Anionic phospholipids and cardiolipins of brain-derived extracellular vesicles from human Alzheimer's disease frontal cortex

Extracellular vesicles were purified by sucrose density gradient from frozen frontal cortex of deceased Alzheimer's disease patients carrying APOE3/3 or APOE4/4. Their lipid extracts were analysed by direct-infusion Orbitrap shotgun lipidomics in negative ion mode, covering phosphatidylglycerol, cardiolipin, monolysocardiolipin, bis(monoacylglycero)phosphate and phosphatidylserine species. Cardiolipin is made almost only in the inner mitochondrial membrane, and BMP marks late endosomes, from which exosomes arise.

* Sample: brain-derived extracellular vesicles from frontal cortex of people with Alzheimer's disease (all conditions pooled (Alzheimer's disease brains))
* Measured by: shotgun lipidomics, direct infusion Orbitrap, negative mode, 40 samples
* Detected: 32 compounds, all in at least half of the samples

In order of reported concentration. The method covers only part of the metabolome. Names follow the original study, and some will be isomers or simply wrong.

* PG 16:0/18:1
* CL 18:1_18:1_18:2_18:2
* CL 72:5
* PG 18:1/18:1
* CL 18:1_18:2_18:2_18:2
* CL 70:5
* CL 16:1_18:1_18:1_18:1
* PG 18:0/18:1
* CL 18:1_18:1_18:1_18:1
* CL 18:1_18:2_18:2_20:2
* CL 18:2_18:2_18:2_20:2
* CL 18:2_18:2_18:2_18:2
* CL 16:0_18:2_18:2_18:2
* CL 18:2_18:2_18:2_20:3
* PG 18:0/18:0
* CL 70:3
* CL 74:6
* BMP 18:1_22:6
* PG 18:2/18:2
* PG 16:0/16:0
* PS 16:1/18:2
* CL 16:1_18:2_18:2_18:2
* BMP 22:6_22:6
* MLCL 18:1_18:1_18:2
* PS 16:0/16:1
* PS 18:1/18:2
* MLCL 18:1_18:1_18:1
* MLCL 18:1_18:2_18:2
* PS 16:0/18:2
* PS 17:0/18:2
* PS 17:0/18:1
* MLCL 18:2_18:2_18:2

Cardiolipins, many rich in linoleic acid, make up much of this panel alongside phosphatidylglycerol 16:0/18:1. Their prominence suggests that mitochondrial membranes co-purify with vesicles isolated from tissue. The BMP species, including BMP 22:6/22:6, fit an endosomal origin for part of the vesicles.